# mexG – DoxX family protein, Pseudomonas aeruginosa

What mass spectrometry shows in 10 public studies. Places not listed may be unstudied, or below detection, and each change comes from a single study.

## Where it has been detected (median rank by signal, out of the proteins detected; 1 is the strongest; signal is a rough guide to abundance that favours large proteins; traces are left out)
pellicle biofilm — no. 690 of 1800 (1 study)
cultured cells — no. 1700 of 3900 (5 studies, 350 to 2400)
cultured cells (Pseudomonas aeruginosa with Pseudomonas phage phiKZ) — no. 1700 of 2700 (1 study)
cultured cells (Pseudomonas aeruginosa with Pseudomonas phage WCHPA-P1) — no. 2100 of 3400 (1 study)

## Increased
hydrogen peroxide (2 h) vs untreated 2 h control — Pseudomonas aeruginosa clinical isolate LESB58 grown in cation-adjusted Mueller-Hinton broth — 2× (n=4)
carbenicillin (4 h) vs untreated 4 h control — Pseudomonas aeruginosa clinical isolate LESB58 grown in cation-adjusted Mueller-Hinton broth — 2.8× (n=4)

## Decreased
SsoPox W263I lactonase vs inactive SsoPox 5A8 — Pseudomonas aeruginosa PA14 cultures — 2.3× (n=4)
GcL lactonase vs inactive SsoPox 5A8 — Pseudomonas aeruginosa PA14 cultures — 2.9× (n=4)
SsoPox W263I plus GcL lactonases vs inactive SsoPox 5A8 — Pseudomonas aeruginosa PA14 cultures — 2.1× (n=4)
nutrient-replete growth vs 48 h nitrogen starvation — Pseudomonas aeruginosa UCBPP-PA14 cells in MOPS minimal medium — 33× (n=4)